Homo sapiens BAALC, Brain and acute leukemia cytoplasmic protein

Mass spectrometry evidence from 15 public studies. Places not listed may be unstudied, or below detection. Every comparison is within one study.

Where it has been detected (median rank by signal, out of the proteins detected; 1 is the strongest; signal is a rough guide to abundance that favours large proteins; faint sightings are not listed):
- motor cortex: rank 2100 of 3000 (1 study)
- hippocampus: rank 2900 of 4700 (2 studies, 2700 to 3000)
- brain: rank 2800 of 4500 (2 studies, 1800 to 3900)
- CA1 region of hippocampus: rank 3300 of 5300 (1 study)
- perirhinal cortex: rank 3200 of 4900 (1 study)
- prefrontal cortex: rank 4700 of 8500 (1 study)
- white matter: rank 4500 of 6900 (1 study)
- NB1 cells: rank 5000 of 8300 (2 studies, 4000 to 6000)
- iPSC-derived astrocytes (Homo sapiens with JC polyomavirus): rank 5200 of 7600 (1 study)
- iPSC-derived dopaminergic neurons: rank 6000 of 8800 (1 study)

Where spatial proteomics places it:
- plasma membrane (UniProt gives cytoplasm and synapse): iNeurons

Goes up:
- replicative senescence vs proliferative cells [human IMR90 lung fibroblasts]: 2× (n=4)
- FT671 vs DMSO, undifferentiated [human SH-SY5Y neuroblastoma cells]: 18× (n=3)

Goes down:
- osteogenic induction for 14 days vs growth medium (day 0), control shRNA cells [human ASC/TERT1 adipose-derived mesenchymal stem cells carrying a control shRNA vector]: 2.9× (n=3)